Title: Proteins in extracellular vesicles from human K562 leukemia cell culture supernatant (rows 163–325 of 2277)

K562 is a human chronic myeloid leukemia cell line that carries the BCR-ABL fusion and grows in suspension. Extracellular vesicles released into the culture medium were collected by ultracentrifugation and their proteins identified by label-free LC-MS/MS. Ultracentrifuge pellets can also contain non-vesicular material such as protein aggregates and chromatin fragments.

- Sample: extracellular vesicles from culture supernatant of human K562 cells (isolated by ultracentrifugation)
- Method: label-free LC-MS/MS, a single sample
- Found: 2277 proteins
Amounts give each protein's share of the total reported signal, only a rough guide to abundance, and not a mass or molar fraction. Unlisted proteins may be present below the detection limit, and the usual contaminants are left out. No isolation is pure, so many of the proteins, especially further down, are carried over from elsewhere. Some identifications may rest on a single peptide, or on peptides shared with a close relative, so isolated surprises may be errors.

rank	gene	abundance (ppm)	annotated_in
163	STOM	730	cell membrane and cytoplasm
164	ITGA5	700	cell membrane and cell junction
165	RPL34	700	cytoplasm and cytosol
166	RAB15	700	cell membrane
167	EPB41L2	700	cytoplasm and cytoskeleton
168	EEF1G	700	
169	PGK1	700	cytoplasm and cytosol
170	HSPA5	690	endoplasmic reticulum and melanosome
171	STIP1	690	cytoplasm and nucleus
172	STXBP2	680	
173	RPS5	680	cytoplasm and nucleus
174	FERMT3	670	cell projection and podosome
175	TMC4	650	membrane
176	IFITM1	640	cell membrane and lysosome
177	CPSF3	640	nucleus
178	RAC1	640	cell membrane and melanosome
179	HNRNPC	640	nucleus
180	TALDO1	630	nucleus and cytoplasm
181	RALA	630	cell membrane and cleavage furrow
182	RHOG	600	cell membrane
183	YWHAG	590	cytoplasm and cytosol
184	JUP	590	cell junction and adherens junction
185	HSPA4	590	cytoplasm
186	HMGA1	590	nucleus and chromosome
187	CD81	580	cell membrane and basolateral cell membrane
188	CCT5	580	cytoplasm and cytoskeleton
189	FSCN1	580	cytoplasm and cytosol
190	CHMP4A	580	cytoplasmic vesicle membrane and late endosome membrane
191	ST13	580	cytoplasm
192	CAD	570	cytoplasm and nucleus
193	PSMD3	570	
194	CPNE3	570	nucleus and cytoplasm
195	RALB	560	cell membrane and midbody
196	PLXNA1	560	cell membrane
197	NCL	550	nucleus and nucleolus
198	HMGB2	550	nucleus and chromosome
199	SND1	550	cytoplasm and nucleus
200	STXBP3	550	cytoplasm and cytosol
201	AKAP17A	540	nucleus
202	RAC3	540	cytoplasm and endomembrane system
203	RUVBL2	530	nucleus and nucleoplasm
204	HNRNPR	530	nucleus and microsome
205	NME1	520	cytoplasm and nucleus
206	PHGDH	520	
207	SCAMP1	510	Golgi and recycling endosome membrane
208	CHMP1B	510	cytoplasm and cytosol
209	CLIC1	500	nucleus and cytoplasm
210	FKBP4	500	cytoplasm and cytosol
211	IGSF8	500	cell membrane
212	RPL23A	500	cytoplasm and nucleus
213	ACTBL2	490	cytoplasm and cytoskeleton
214	TUBB6	490	cytoplasm and cytoskeleton
215	GSTO1	490	cytoplasm and cytosol
216	PDIA3	490	endoplasmic reticulum and melanosome
217	ASNS	480	
218	NAA15	480	cytoplasm and nucleus
219	BST2	470	Golgi and cell membrane
220	SNRNP200	470	nucleus
221	RHOA	470	cell membrane and cytoplasm
222	DIP2B	460	cell projection and dendrite
223	VAT1	460	cytoplasm and mitochondrion
224	FCGR2A	460	cell membrane
225	GARS1	450	cytoplasm and cell projection
226	HSP90B1	450	endoplasmic reticulum and sarcoplasmic reticulum lumen
227	RPL10A	440	cytoplasm
228	RACK1	440	cell membrane and cytoplasm
229	RPS23	440	cytoplasm and cytosol
230	BAG2	440	
231	RPL36	440	cytoplasm and cytosol
232	AZGP1	440	secreted
233	RANBP1	440	
234	NHERF2	440	endomembrane system and nucleus
235	VPS4B	430	late endosome membrane
236	GNAI3	430	cytoplasm and cell membrane
237	ANXA8L1	430	
238	UBR4	430	cytoplasm and cytoskeleton
239	PPL	430	cell junction and desmosome
240	ARHGDIA	430	cytoplasm
241	RPL35A	430	cytoplasm
242	LARS1	420	cytoplasm
243	LNPEP	420	cell membrane and secreted
244	G6PD	420	cytoplasm and cytosol
245	DKC1	410	nucleus and nucleolus
246	AP2B1	410	cell membrane and membrane
247	DHX9	410	nucleus and nucleoplasm
248	KARS1	410	cytoplasm and cytosol
249	MPZL1	410	membrane
250	PA2G4	400	cytoplasm and nucleus
251	RAB1B	400	cytoplasm and membrane
252	ICAM1	400	membrane
253	GOT1	390	cytoplasm
254	CYP19A1	390	endoplasmic reticulum and microsome membrane
255	HNRNPU	390	nucleus and chromosome
256	ATP1B3	390	apical cell membrane and basolateral cell membrane
257	FLNB	380	cytoplasm and cell cortex
258	MARCKSL1	380	cytoplasm and cytoskeleton
259	SCAMP3	380	membrane
260	TSG101	380	cytoplasm and early endosome membrane
261	TMBIM1	380	membrane and lysosome
262	LAMP1	370	lysosome and endosome membrane
263	VAMP7	370	cytoplasmic vesicle and secretory vesicle membrane
264	ZDHHC5	370	cell membrane and synapse
265	RPS18	370	cytoplasm
266	PAFAH1B1	370	cytoplasm and cytoskeleton
267	PRKCB	370	cytoplasm and nucleus
268	F11R	370	cell junction and tight junction
269	CMBL	370	cytoplasm and cytosol
270	PLXNB2	360	cell membrane
271	SLC1A4	360	membrane and melanosome
272	NT5E	360	cell membrane
273	RARS1	360	cytoplasm and cytosol
274	YBX1	360	cytoplasm and nucleus
275	NACA	350	cytoplasm and nucleus
276	PYGL	350	cytoplasm and cytosol
277	PAICS	350	
278	RPS27	350	cytoplasm and nucleus
279	NAP1L1	350	nucleus and melanosome
280	RUVBL1	350	nucleus and nucleoplasm
281	RAB7A	350	cytoplasmic vesicle and phagosome membrane
282	YARS1	340	cytoplasm and nucleus
283	MACROH2A1	340	nucleus and chromosome
284	DIAPH1	340	cell membrane and cell projection
285	CLINT1	340	cytoplasm and perinuclear region
286	COPB2	340	cytoplasm and cytosol
287	GGCT	330	
288	RCC2	330	nucleus and nucleolus
289	SORT1	330	Golgi and endosome membrane
290	RPS14	330	cytoplasm and nucleus
291	RPS20	330	cytoplasm
292	CAPN7	330	nucleus
293	PSMA1	330	cytoplasm and nucleus
294	NCCRP1	320	cytoplasm
295	CLIC4	320	cytoplasm and cytoskeleton
296	LMAN1	320	endoplasmic reticulum and Golgi
297	PGAM1	320	
298	VPS35	320	cytoplasm and membrane
299	VARS1	320	
300	VTA1	320	cytoplasm and endosome membrane
301	EIF2S3	320	cytoplasm and cytosol
302	ATP6V0A1	320	cytoplasmic vesicle and clathrin-coated vesicle membrane
303	YES1	320	cell membrane and cytoplasm
304	SF3B1	310	nucleus
305	DHX30	310	cytoplasm and mitochondrion
306	MAPK1	310	cytoplasm and cytoskeleton
307	PRPF8	310	nucleus
308	XPO1	310	cytoplasm and nucleus
309	VPS4A	310	late endosome membrane and midbody
310	SEC24C	310	cytoplasmic vesicle and copii-coated vesicle membrane
311	MTHFD1	300	cytoplasm
312	SRSF1	290	cytoplasm and nucleus
313	PSMD6	290	
314	STOML3	290	cell membrane
315	DHX15	290	nucleus and nucleolus
316	NARS1	290	cytoplasm
317	PSMD2	290	
318	YWHAE	290	nucleus and cytoplasm
319	HMGB1	290	nucleus and chromosome
320	TPI1	280	cytoplasm
321	EPS8L2	280	cytoplasm and cell projection
322	CANX	280	endoplasmic reticulum and mitochondrion
323	XRCC5	280	nucleus and nucleolus
324	CMTM6	280	cell membrane and early endosome membrane
325	SF3B3	280	nucleus